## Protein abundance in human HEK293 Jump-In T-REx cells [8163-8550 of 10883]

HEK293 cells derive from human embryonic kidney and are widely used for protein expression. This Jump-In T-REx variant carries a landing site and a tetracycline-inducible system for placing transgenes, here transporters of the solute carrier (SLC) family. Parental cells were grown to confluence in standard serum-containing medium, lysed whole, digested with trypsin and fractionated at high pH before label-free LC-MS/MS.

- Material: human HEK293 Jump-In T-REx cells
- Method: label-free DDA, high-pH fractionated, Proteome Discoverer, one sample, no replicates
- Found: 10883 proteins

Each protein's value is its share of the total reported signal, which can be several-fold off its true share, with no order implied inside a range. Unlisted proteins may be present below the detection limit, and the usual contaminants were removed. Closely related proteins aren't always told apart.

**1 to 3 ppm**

| Symbol | Accession | Name |
| --- | --- | --- |
| ABCA1 | O95477 | Phospholipid-transporting ATPase ABCA1 |
| ABCC3 | O15438 | ATP-binding cassette sub-family C member 3 |
| ABHD15 | Q6UXT9 | Protein ABHD15 |
| ABHD4 | Q8TB40 | (Lyso)-N-acylphosphatidylethanolamine lipase |
| ABTB1 | Q969K4 | Ankyrin repeat and BTB/POZ domain-containing protein 1 |
| ACAP3 | Q96P50 | Arf-GAP with coiled-coil, ANK repeat and PH domain-containing protein 3 |
| ACSM3 | Q53FZ2 | Acyl-coenzyme A synthetase ACSM3, mitochondrial |
| ACVR1 | Q04771 | Activin receptor type-1 |
| ACYP2 | P14621 | Acylphosphatase-2 |
| ADAP1 | O75689 | Arf-GAP with dual PH domain-containing protein 1 |
| ADAT1 | Q9BUB4 | tRNA-specific adenosine deaminase 1 |
| ADGRF1 | Q5T601 | Adhesion G-protein coupled receptor F1 |
| ADGRG1 | Q9Y653 | Adhesion G-protein coupled receptor G1 |
| ADGRG2 | Q8IZP9 | Adhesion G-protein coupled receptor G2 |
| AKR1C3 | P42330 | Aldo-keto reductase family 1 member C3 |
| ALG14 | Q96F25 | UDP-N-acetylglucosamine transferase subunit ALG14 |
| ALKBH7 | Q9BT30 | Alpha-ketoglutarate-dependent dioxygenase alkB homolog 7, mitochondrial |
| ANGEL1 | Q9UNK9 | Protein angel homolog 1 |
| ANKRD13D | Q6ZTN6 | Ankyrin repeat domain-containing protein 13D |
| ANTXR2 | P58335 | Anthrax toxin receptor 2 |
| APBA3 | O96018 | Amyloid-beta A4 precursor protein-binding family A member 3 |
| ARHGAP25 | P42331 | Rho GTPase-activating protein 25 |
| ARHGAP28 | Q9P2N2 | Rho GTPase-activating protein 28 |
| ARHGAP42 | A6NI28 | Rho GTPase-activating protein 42 |
| ARHGEF37 | A1IGU5 | Rho guanine nucleotide exchange factor 37 |
| ASB1 | Q9Y576 | Ankyrin repeat and SOCS box protein 1 |
| ATF3 | P18847 | Cyclic AMP-dependent transcription factor ATF-3 |
| ATP5MJ | P56378 | ATP synthase F(0) complex subunit j, mitochondrial |
| ATP8B1 | O43520 | Phospholipid-transporting ATPase IC |
| ATP8B2 | P98198 | Phospholipid-transporting ATPase ID |
| B4GALT4 | O60513 | Beta-1,4-galactosyltransferase 4 |
| BAHD1 | Q8TBE0 | Bromo adjacent homology domain-containing 1 protein |
| BBS4 | Q96RK4 | BBSome complex member BBS4 |
| BCHE | P06276 | Cholinesterase |
| BCL2L11 | O43521 | Bcl-2-like protein 11 |
| BCLAF3 | A2AJT9 | BCLAF1 and THRAP3 family member 3 |
| BET1L | Q9NYM9 | BET1-like protein |
| BICRAL | Q6AI39 | BRD4-interacting chromatin-remodeling complex-associated protein-like |
| BMPR1A | P36894 | Bone morphogenetic protein receptor type-1A |
| BNIP3 | Q12983 | BCL2/adenovirus E1B 19 kDa protein-interacting protein 3 |
| BTBD10 | Q9BSF8 | BTB/POZ domain-containing protein 10 |
| C14orf93 | Q9H972 | Uncharacterized protein C14orf93 |
| C1orf159 | Q96HA4 | Uncharacterized protein C1orf159 |
| C5orf34 | Q96MH7 | Uncharacterized protein C5orf34 |
| CAPN8 | A6NHC0 | Calpain-8 |
| CCSAP | Q6IQ19 | Centriole, cilia and spindle-associated protein |
| CD99 | P14209 | CD99 antigen |
| CDH17 | Q12864 | Cadherin-17 |
| CDKN1A | P38936 | Cyclin-dependent kinase inhibitor 1 |
| CDPF1 | Q6NVV7 | Cysteine-rich DPF motif domain-containing protein 1 |
| CDS1 | Q92903 | Phosphatidate cytidylyltransferase 1 |
| CELSR1 | Q9NYQ6 | Cadherin EGF LAG seven-pass G-type receptor 1 |
| CENPL | Q8N0S6 | Centromere protein L |
| CEP295 | Q9C0D2 | Centrosomal protein of 295 kDa |
| CEP57 | Q86XR8 | Centrosomal protein of 57 kDa |
| CEP63 | Q96MT8 | Centrosomal protein of 63 kDa |
| CEP95 | Q96GE4 | Centrosomal protein of 95 kDa |
| CES2 | O00748 | Cocaine esterase |
| CFI | P05156 | Complement factor I |
| CGREF1 | Q99674 | Cell growth regulator with EF hand domain protein 1 |
| CHST12 | Q9NRB3 | Carbohydrate sulfotransferase 12 |
| CIB1 | Q99828 | Calcium and integrin-binding protein 1 |
| CLSTN3 | Q9BQT9 | Calsyntenin-3 |
| CNKSR3 | Q6P9H4 | Connector enhancer of kinase suppressor of ras 3 |
| COL10A1 | Q03692 | Collagen alpha-1(X) chain |
| COL5A2 | P05997 | Collagen alpha-2(V) chain |
| COLGALT2 | Q8IYK4 | Procollagen galactosyltransferase 2 |
| COMMD7 | Q86VX2 | COMM domain-containing protein 7 |
| CPLANE1 | Q9H799 | Ciliogenesis and planar polarity effector 1 |
| CRACDL | Q6NV74 | CRACD-like protein |
| CREB3L2 | Q70SY1 | Cyclic AMP-responsive element-binding protein 3-like protein 2 |
| CRMP1 | Q14194 | Dihydropyrimidinase-related protein 1 |
| CSAD | Q9Y600 | Cysteine sulfinic acid decarboxylase |
| CTBS | Q01459 | Di-N-acetylchitobiase |
| CTSE | P14091 | Cathepsin E |
| CUEDC1 | Q9NWM3 | CUE domain-containing protein 1 |
| CYP26B1 | Q9NR63 | Cytochrome P450 26B1 |
| CYP2J2 | P51589 | Cytochrome P450 2J2 |
| CYP4F12 | Q9HCS2 | Cytochrome P450 4F12 |
| CYTH2 | Q99418 | Cytohesin-2 |
| DAAM2 | Q86T65 | Disheveled-associated activator of morphogenesis 2 |
| DCLRE1C | Q96SD1 | Protein artemis |
| DCUN1D3 | Q8IWE4 | DCN1-like protein 3 |
| DDR1 | Q08345 | Epithelial discoidin domain-containing receptor 1 |
| DENND5A | Q6IQ26 | DENN domain-containing protein 5A |
| DGCR6 | Q14129 | Protein DGCR6 |
| DHDDS | Q86SQ9 | Dehydrodolichyl diphosphate synthase complex subunit DHDDS |
| DIPK1A | Q5T7M9 | Divergent protein kinase domain 1A |
| DKK3 | Q9UBP4 | Dickkopf-related protein 3 |
| DNAJC18 | Q9H819 | DnaJ homolog subfamily C member 18 |
| DNAL1 | Q4LDG9 | Dynein axonemal light chain 1 |
| DSE | Q9UL01 | Dermatan-sulfate epimerase |
| DUSP9 | Q99956 | Dual specificity protein phosphatase 9 |
| E2F6 | O75461 | Transcription factor E2F6 |
| E4F1 | Q66K89 | Transcription factor E4F1 |
| EFNB2 | P52799 | Ephrin-B2 |
| EIF4E3 | Q8N5X7 | Eukaryotic translation initiation factor 4E type 3 |
| ELF3 | P78545 | ETS-related transcription factor Elf-3 |
| ELK1 | P19419 | ETS domain-containing protein Elk-1 |
| ELMO3 | Q96BJ8 | Engulfment and cell motility protein 3 |
| ENTPD4 | Q9Y227 | Ectonucleoside triphosphate diphosphohydrolase 4 |
| ENTREP3 | P81408 | Protein ENTREP3 |
| EPHX2 | P34913 | Bifunctional epoxide hydrolase 2 |
| EPHX4 | Q8IUS5 | Epoxide hydrolase 4 |
| EPOP | A6NHQ4 | Elongin BC and Polycomb repressive complex 2-associated protein |
| ERBB4 | Q15303 | Receptor tyrosine-protein kinase erbB-4 |
| ERN1 | O75460 | Serine/threonine-protein kinase/endoribonuclease IRE1 |
| EXO5 | Q9H790 | Exonuclease V |
| FABP6 | P51161 | Gastrotropin |
| FADS3 | Q9Y5Q0 | Fatty acid desaturase 3 |
| FAM133B | Q5BKY9 | Protein FAM133B |
| FAM53C | Q9NYF3 | Protein FAM53C |
| FBXO2 | Q9UK22 | F-box only protein 2 |
| FBXO46 | Q6PJ61 | F-box only protein 46 |
| FCGRT | P55899 | IgG receptor FcRn large subunit p51 |
| FCHO1 | O14526 | F-BAR domain only protein 1 |
| FGF2 | P09038 | Fibroblast growth factor 2 |
| FLRT3 | Q9NZU0 | Leucine-rich repeat transmembrane protein FLRT3 |
| FMO1 | Q01740 | Flavin-containing monooxygenase 1 |
| FNIP2 | Q9P278 | Folliculin-interacting protein 2 |
| FOSL2 | P15408 | Fos-related antigen 2 |
| FOXI1 | Q12951 | Forkhead box protein I1 |
| FOXJ2 | Q9P0K8 | Forkhead box protein J2 |
| FOXP2 | O15409 | Forkhead box protein P2 |
| FRMD5 | Q7Z6J6 | FERM domain-containing protein 5 |
| FZD2 | Q14332 | Frizzled-2 |
| GABPB2 | Q8TAK5 | GA-binding protein subunit beta-2 |
| GALNS | P34059 | N-acetylgalactosamine-6-sulfatase |
| GALNT16 | Q8N428 | Polypeptide N-acetylgalactosaminyltransferase 16 |
| GAS2 | O43903 | Growth arrest-specific protein 2 |
| GATA3 | P23771 | Trans-acting T-cell-specific transcription factor GATA-3 |
| GCNT3 | O95395 | Beta-1,3-galactosyl-O-glycosyl-glycoprotein beta-1,6-N-acetylglucosaminyltransferase 3 |
| GPAM | Q9HCL2 | Glycerol-3-phosphate acyltransferase 1, mitochondrial |
| GPM6A | P51674 | Neuronal membrane glycoprotein M6-a |
| GRB14 | Q14449 | Growth factor receptor-bound protein 14 |
| GRK3 | P35626 | G protein-coupled receptor kinase 3 |
| GSKIP | Q9P0R6 | GSK3B-interacting protein |
| GUCD1 | Q96NT3 | Protein GUCD1 |
| GUCY1A1 | Q02108 | Guanylate cyclase soluble subunit alpha-1 |
| HGFAC | Q04756 | Hepatocyte growth factor activator serine protease |
| HIVEP2 | P31629 | Transcription factor HIVEP2 |
| HOXA9 | P31269 | Homeobox protein Hox-A9 |
| HSPB8 | Q9UJY1 | Heat shock protein beta-8 |
| IFIT1 | P09914 | Antiviral innate immune response effector IFIT1 |
| IFNAR1 | P17181 | Interferon alpha/beta receptor 1 |
| IFT57 | Q9NWB7 | Intraflagellar transport protein 57 homolog |
| IGFBP3 | P17936 | Insulin-like growth factor-binding protein 3 |
| IL10RB | Q08334 | Interleukin-10 receptor subunit beta |
| INPP5E | Q9NRR6 | Phosphatidylinositol polyphosphate 5-phosphatase type IV |
| INSYN2B | A6NMK8 | Protein INSYN2B |
| INTS6L | Q5JSJ4 | Integrator complex subunit 6-like |
| IPMK | Q8NFU5 | Inositol polyphosphate multikinase |
| IPPK | Q9H8X2 | Inositol-pentakisphosphate 2-kinase |
| IQCJ-SCHIP1 | B3KU38 | IQCJ-SCHIP1 readthrough transcript protein |
| IRF2 | P14316 | Interferon regulatory factor 2 |
| IRF5 | Q13568 | Interferon regulatory factor 5 |
| ISG15 | P05161 | Ubiquitin-like protein ISG15 |
| ITPKB | P27987 | Inositol-trisphosphate 3-kinase B |
| JMJD4 | Q9H9V9 | 2-oxoglutarate and iron-dependent oxygenase JMJD4 |
| JTB | O76095 | Protein JTB |
| KAZN | Q674X7 | Kazrin |
| KCTD1 | Q719H9 | BTB/POZ domain-containing protein KCTD1 |
| KDM6B | O15054 | Lysine-specific demethylase 6B |
| KLF3 | P57682 | Krueppel-like factor 3 |
| KLF5 | Q13887 | Krueppel-like factor 5 |
| KLHL13 | Q9P2N7 | Kelch-like protein 13 |
| KLHL8 | Q9P2G9 | Kelch-like protein 8 |
| KLHL9 | Q9P2J3 | Kelch-like protein 9 |
| LDHD | Q86WU2 | Probable D-lactate dehydrogenase, mitochondrial |
| LENG9 | Q96B70 | Leukocyte receptor cluster member 9 |
| LIX1L | Q8IVB5 | LIX1-like protein |
| LPIN2 | Q92539 | Phosphatidate phosphatase LPIN2 |
| LRIG1 | Q96JA1 | Leucine-rich repeats and immunoglobulin-like domains protein 1 |
| LRIG3 | Q6UXM1 | Leucine-rich repeats and immunoglobulin-like domains protein 3 |
| LRRC14 | Q15048 | Leucine-rich repeat-containing protein 14 |
| LRRC49 | Q8IUZ0 | Leucine-rich repeat-containing protein 49 |
| LYRM1 | O43325 | LYR motif-containing protein 1 |
| LYSMD1 | Q96S90 | LysM and putative peptidoglycan-binding domain-containing protein 1 |
| LYSMD3 | Q7Z3D4 | LysM and putative peptidoglycan-binding domain-containing protein 3 |
| LZTS3 | O60299 | Leucine zipper putative tumor suppressor 3 |
| MAP7D2 | Q96T17 | MAP7 domain-containing protein 2 |
| MAPDA | Q6DHV7 | N6-Methyl-AMP deaminase |
| MARVELD1 | Q9BSK0 | MARVEL domain-containing protein 1 |
| MAST4 | O15021 | Microtubule-associated serine/threonine-protein kinase 4 |
| MBD6 | Q96DN6 | Methyl-CpG-binding domain protein 6 |
| MBP | P02686 | Myelin basic protein |
| MCOLN3 | Q8TDD5 | Mucolipin-3 |
| MCRIP1 | C9JLW8 | Mapk-regulated corepressor-interacting protein 1 |
| MCRIP2 | Q9BUT9 | MAPK regulated corepressor interacting protein 2 |
| MED10 | Q9BTT4 | Mediator of RNA polymerase II transcription subunit 10 |
| MEF2C | Q06413 | Myocyte-specific enhancer factor 2C |
| METTL25B | Q96FB5 | Methyltransferase-like protein 25B |
| MFAP3 | P55082 | Microfibril-associated glycoprotein 3 |
| MFSD1 | Q9H3U5 | Lysosomal dipeptide transporter MFSD1 |
| MFSD4B | Q5TF39 | Sodium-dependent glucose transporter 1 |
| MGAT4A | Q9UM21 | Alpha-1,3-mannosyl-glycoprotein 4-beta-N-acetylglucosaminyltransferase A |
| MIDN | Q504T8 | Midnolin |
| MIGA1 | Q8NAN2 | Mitoguardin 1 |
| MT-ND5 | P03915 | NADH-ubiquinone oxidoreductase chain 5 |
| MTURN | Q8N3F0 | Maturin |
| MUC13 | Q9H3R2 | Mucin-13 |
| MYO7B | Q6PIF6 | Unconventional myosin-VIIb |
| NANP | Q8TBE9 | N-acylneuraminate-9-phosphatase |
| NAV3 | Q8IVL0 | Neuron navigator 3 |
| NCCRP1 | Q6ZVX7 | F-box only protein 50 |
| NDUFA1 | O15239 | NADH dehydrogenase [ubiquinone] 1 alpha subcomplex subunit 1 |
| NDUFAF8 | A1L188 | NADH dehydrogenase [ubiquinone] 1 alpha subcomplex assembly factor 8 |
| NECTIN1 | Q15223 | Nectin-1 |
| NEIL1 | Q96FI4 | Endonuclease 8-like 1 |
| NFKBIL1 | Q9UBC1 | NF-kappa-B inhibitor-like protein 1 |
| NINJ1 | Q92982 | Ninjurin-1 |
| NIPAL3 | Q6P499 | NIPA-like protein 3 |
| NSUN3 | Q9H649 | tRNA (cytosine(34)-C(5))-methyltransferase, mitochondrial |
| NXT1 | Q9UKK6 | NTF2-related export protein 1 |
| OGFRL1 | Q5TC84 | Opioid growth factor receptor-like protein 1 |
| OGG1 | O15527 | N-glycosylase/DNA lyase |
| ORMDL2 | Q53FV1 | ORM1-like protein 2 |
| OSBPL5 | Q9H0X9 | Oxysterol-binding protein-related protein 5 |
| OSCP1 | Q8WVF1 | Protein OSCP1 |
| PABIR2 | Q7Z309 | PABIR family member 2 |
| PAIP2B | Q9ULR5 | Polyadenylate-binding protein-interacting protein 2B |
| PAK6 | Q9NQU5 | Serine/threonine-protein kinase PAK 6 |
| PANK3 | Q9H999 | Pantothenate kinase 3 |
| PAX3 | P23760 | Paired box protein Pax-3 |
| PCDH1 | Q08174 | Protocadherin-1 |
| PCLO | Q9Y6V0 | Protein piccolo |
| PCNX1 | Q96RV3 | Pecanex-like protein 1 |
| PDE3A | Q14432 | cGMP-inhibited 3',5'-cyclic phosphodiesterase 3A |
| PDE9A | O76083 | High affinity cGMP-specific 3',5'-cyclic phosphodiesterase 9A |
| PDLIM4 | P50479 | PDZ and LIM domain protein 4 |
| PEX11G | Q96HA9 | Peroxisomal membrane protein 11C |
| PGAP1 | Q75T13 | GPI inositol-deacylase |
| PGAP6 | Q9HCN3 | Post-GPI attachment to proteins factor 6 |
| PGBD5 | Q8N414 | PiggyBac transposable element-derived protein 5 |
| PGM5 | Q15124 | Phosphoglucomutase-like protein 5 |
| PHF20 | Q9BVI0 | PHD finger protein 20 |
| PIGQ | Q9BRB3 | Phosphatidylinositol N-acetylglucosaminyltransferase subunit Q |
| PIGU | Q9H490 | GPI-anchor transamidase component PIGU |
| PITX2 | Q99697 | Pituitary homeobox 2 |
| PLA2G6 | O60733 | 85/88 kDa calcium-independent phospholipase A2 |
| PLAAT3 | P53816 | Phospholipase A and acyltransferase 3 |
| PLAGL2 | Q9UPG8 | Zinc finger protein PLAGL2 |
| PLCD1 | P51178 | 1-phosphatidylinositol 4,5-bisphosphate phosphodiesterase delta-1 |
| PLEKHM1 | Q9Y4G2 | Pleckstrin homology domain-containing family M member 1 |
| PLEKHO1 | Q53GL0 | Pleckstrin homology domain-containing family O member 1 |
| PLXDC2 | Q6UX71 | Plexin domain-containing protein 2 |
| PLXNB3 | Q9ULL4 | Plexin-B3 |
| POC1A | Q8NBT0 | POC1 centriolar protein homolog A |
| POLH | Q9Y253 | DNA polymerase eta |
| POLQ | O75417 | DNA polymerase theta |
| POMT2 | Q9UKY4 | Protein O-mannosyl-transferase 2 |
| PON1 | P27169 | Serum paraoxonase/arylesterase 1 |
| PON3 | Q15166 | Serum paraoxonase/lactonase 3 |
| PPP2R3B | Q9Y5P8 | Serine/threonine-protein phosphatase 2A regulatory subunit B'' subunit beta |
| PRIMPOL | Q96LW4 | DNA-directed primase/polymerase protein |
| PRKG2 | Q13237 | cGMP-dependent protein kinase 2 |
| PRMT2 | P55345 | Protein arginine N-methyltransferase 2 |
| PSMB8 | P28062 | Proteasome subunit beta type-8 |
| PTPN18 | Q99952 | Tyrosine-protein phosphatase non-receptor type 18 |
| PWWP2B | Q6NUJ5 | PWWP domain-containing protein 2B |
| RAB19 | A4D1S5 | Ras-related protein Rab-19 |
| RAB20 | Q9NX57 | Ras-related protein Rab-20 |
| RAB38 | P57729 | Ras-related protein Rab-38 |
| RAD51B | O15315 | DNA repair protein RAD51 homolog 2 |
| RAD51D | O75771 | DNA repair protein RAD51 homolog 4 |
| RBM48 | Q5RL73 | RNA-binding protein 48 |
| REV1 | Q9UBZ9 | DNA repair protein REV1 |
| RFX7 | Q2KHR2 | DNA-binding protein RFX7 |
| RGS3 | P49796 | Regulator of G-protein signaling 3 |
| RHOF | Q9HBH0 | Rho-related GTP-binding protein RhoF |
| RHOU | Q7L0Q8 | Rho-related GTP-binding protein RhoU |
| RNF115 | Q9Y4L5 | E3 ubiquitin-protein ligase RNF115 |
| RNF130 | Q86XS8 | E3 ubiquitin-protein ligase RNF130 |
| RNF41 | Q9H4P4 | E3 ubiquitin-protein ligase NRDP1 |
| RNF6 | Q9Y252 | E3 ubiquitin-protein ligase RNF6 |
| RPGR | Q92834 | X-linked retinitis pigmentosa GTPase regulator |
| RRAGD | Q9NQL2 | Ras-related GTP-binding protein D |
| RUNX2 | Q13950 | Runt-related transcription factor 2 |
| RXYLT1 | Q9Y2B1 | Ribitol-5-phosphate xylosyltransferase 1 |
| SALL3 | Q9BXA9 | Sal-like protein 3 |
| SAT2 | Q96F10 | Thialysine N-epsilon-acetyltransferase |
| SCMH1 | Q96GD3 | Polycomb protein SCMH1 |
| SCML4 | Q8N228 | Sex comb on midleg-like protein 4 |
| SEC11C | Q9BY50 | Signal peptidase complex catalytic subunit SEC11C |
| SESN3 | P58005 | Sestrin-3 |
| SETD6 | Q8TBK2 | N-lysine methyltransferase SETD6 |
| SH2D5 | Q6ZV89 | SH2 domain-containing protein 5 |
| SH3RF2 | Q8TEC5 | E3 ubiquitin-protein ligase SH3RF2 |
| SHC4 | Q6S5L8 | SHC-transforming protein 4 |
| SIAH1 | Q8IUQ4 | E3 ubiquitin-protein ligase SIAH1 |
| SIX1 | Q15475 | Homeobox protein SIX1 |
| SLC25A33 | Q9BSK2 | Solute carrier family 25 member 33 |
| SLC25A44 | Q96H78 | Solute carrier family 25 member 44 |
| SLC26A6 | Q9BXS9 | Solute carrier family 26 member 6 |
| SLC2A4RG | Q9NR83 | SLC2A4 regulator |
| SLC2A8 | Q9NY64 | Solute carrier family 2, facilitated glucose transporter member 8 |
| SLC38A5 | Q8WUX1 | Sodium-coupled neutral amino acid transporter 5 |
| SLC43A1 | O75387 | Large neutral amino acids transporter small subunit 3 |
| SLC6A6 | P31641 | Sodium- and chloride-dependent taurine transporter |
| SLF1 | Q9BQI6 | SMC5-SMC6 complex localization factor protein 1 |
| SMARCD3 | Q6STE5 | SWI/SNF-related matrix-associated actin-dependent regulator of chromatin subfamily D member 3 |
| SMDT1 | Q9H4I9 | Essential MCU regulator, mitochondrial |
| SMPD2 | O60906 | Sphingomyelin phosphodiesterase 2 |
| SNAPC5 | O75971 | snRNA-activating protein complex subunit 5 |
| SNX24 | Q9Y343 | Sorting nexin-24 |
| SOS2 | Q07890 | Son of sevenless homolog 2 |
| SPHK2 | Q9NRA0 | Sphingosine kinase 2 |
| SPIN2B | Q9BPZ2 | Spindlin-2B |
| SPPL2B | Q8TCT7 | Signal peptide peptidase-like 2B |
| SREK1IP1 | Q8N9Q2 | Protein SREK1IP1 |
| ST3GAL1 | Q11201 | CMP-N-acetylneuraminate-beta-galactosamide-alpha-2,3-sialyltransferase 1 |
| ST6GALNAC4 | Q9H4F1 | Alpha-N-acetyl-neuraminyl-2,3-beta-galactosyl-1,3-N-acetyl-galactosaminide alpha-2,6-sialyltransferase |
| STK17B | O94768 | Serine/threonine-protein kinase 17B |
| STK36 | Q9NRP7 | Serine/threonine-protein kinase 36 |
| STRADB | Q9C0K7 | STE20-related kinase adapter protein beta |
| SVBP | Q8N300 | Small vasohibin-binding protein |
| SYN2 | Q92777 | Synapsin-2 |
| SYT11 | Q9BT88 | Synaptotagmin-11 |
| TAF13 | Q15543 | Transcription initiation factor TFIID subunit 13 |
| TAF1A | Q15573 | TATA box-binding protein-associated factor RNA polymerase I subunit A |
| TAF4B | Q92750 | Transcription initiation factor TFIID subunit 4B |
| TBX2 | Q13207 | T-box transcription factor TBX2 |
| TCEANC2 | Q96MN5 | Transcription elongation factor A N-terminal and central domain-containing protein 2 |
| TEDC2 | Q7L2K0 | Tubulin epsilon and delta complex protein 2 |
| TENT2 | Q6PIY7 | Poly(A) RNA polymerase GLD2 |
| TET1 | Q8NFU7 | Methylcytosine dioxygenase TET1 |
| TET2 | Q6N021 | Methylcytosine dioxygenase TET2 |
| TGFB1 | P01137 | Transforming growth factor beta-1 proprotein |
| TIMM17A | Q99595 | Mitochondrial import inner membrane translocase subunit Tim17-A |
| TJP3 | O95049 | Tight junction protein ZO-3 |
| TMEM120A | Q9BXJ8 | Transmembrane protein 120A |
| TMEM120B | A0PK00 | Transmembrane protein 120B |
| TMEM161B | Q8NDZ6 | Transmembrane protein 161B |
| TMEM183A | Q8IXX5 | Transmembrane protein 183A |
| TMEM94 | Q12767 | Transmembrane protein 94 |
| TNFAIP8L1 | Q8WVP5 | Tumor necrosis factor alpha-induced protein 8-like protein 1 |
| TNFSF10 | P50591 | Tumor necrosis factor ligand superfamily member 10 |
| TOMM40L | Q969M1 | Mitochondrial import receptor subunit TOM40B |
| TP53INP2 | Q8IXH6 | Tumor protein p53-inducible nuclear protein 2 |
| TRAK1 | Q9UPV9 | Trafficking kinesin-binding protein 1 |
| TRANK1 | O15050 | TPR and ankyrin repeat-containing protein 1 |
| TRAPPC6A | O75865 | Trafficking protein particle complex subunit 6A |
| TRMO | Q9BU70 | tRNA (adenine(37)-N6)-methyltransferase |
| TSC22D1 | Q15714 | TSC22 domain family protein 1 |
| TSPAN33 | Q86UF1 | Tetraspanin-33 |
| TSPYL2 | Q9H2G4 | Testis-specific Y-encoded-like protein 2 |
| TSTD1 | Q8NFU3 | Thiosulfate:glutathione sulfurtransferase |
| TTC22 | Q5TAA0 | Tetratricopeptide repeat protein 22 |
| TUBE1 | Q9UJT0 | Tubulin epsilon chain |
| TULP4 | Q9NRJ4 | Tubby-related protein 4 |
| TUSC3 | Q13454 | Dolichyl-diphosphooligosaccharide--protein glycosyltransferase subunit TUSC3 |
| TXLNB | Q8N3L3 | Beta-taxilin |
| UBALD1 | Q8TB05 | UBA-like domain-containing protein 1 |
| UBTD1 | Q9HAC8 | Ubiquitin domain-containing protein 1 |
| UPF3A | Q9H1J1 | Regulator of nonsense transcripts 3A |
| UVSSA | Q2YD98 | UV-stimulated scaffold protein A |
| VEPH1 | Q14D04 | Ventricular zone-expressed PH domain-containing protein homolog 1 |
| VPS37C | A5D8V6 | Vacuolar protein sorting-associated protein 37C |
| VSIG10 | Q8N0Z9 | V-set and immunoglobulin domain-containing protein 10 |
| WIPI1 | Q5MNZ9 | WD repeat domain phosphoinositide-interacting protein 1 |
| WWC2 | Q6AWC2 | Protein WWC2 |
| YDJC | A8MPS7 | Carbohydrate deacetylase |
| YY1AP1 | Q9H869 | YY1-associated protein 1 |
| ZBTB38 | Q8NAP3 | Zinc finger and BTB domain-containing protein 38 |
| ZBTB43 | O43298 | Zinc finger and BTB domain-containing protein 43 |
| ZBTB44 | Q8NCP5 | Zinc finger and BTB domain-containing protein 44 |
| ZBTB8OS | Q8IWT0 | Protein archease |
| ZDHHC16 | Q969W1 | Palmitoyltransferase ZDHHC16 |
| ZDHHC21 | Q8IVQ6 | Palmitoyltransferase ZDHHC21 |
| ZDHHC8 | Q9ULC8 | Palmitoyltransferase ZDHHC8 |
| ZFP14 | Q9HCL3 | Zinc finger protein 14 homolog |
| ZFP64 | Q9NTW7 | Zinc finger protein 64 |
| ZNF131 | P52739 | Zinc finger protein 131 |
| ZNF22 | P17026 | Zinc finger protein 22 |
| ZNF224 | Q9NZL3 | Zinc finger protein 224 |
| ZNF234 | Q14588 | Zinc finger protein 234 |
| ZNF274 | Q96GC6 | Neurotrophin receptor-interacting factor homolog |
| ZNF280B | Q86YH2 | Zinc finger protein 280B |
| ZNF280D | Q6N043 | Zinc finger protein 280D |
| ZNF302 | Q9NR11 | Zinc finger protein 302 |
| ZNF410 | Q86VK4 | Zinc finger protein 410 |
| ZNF670 | Q9BS34 | Zinc finger protein 670 |
| ZNF672 | Q499Z4 | Zinc finger protein 672 |
| ZNF746 | Q6NUN9 | Zinc finger protein 746 |
| ZNF780A | O75290 | Zinc finger protein 780A |
| ZNG1B | Q8IUF1 | Zinc-regulated GTPase metalloprotein activator 1B |
| ZSCAN22 | P10073 | Zinc finger and SCAN domain-containing protein 22 |
| ZSCAN25 | Q6NSZ9 | Zinc finger and SCAN domain-containing protein 25 |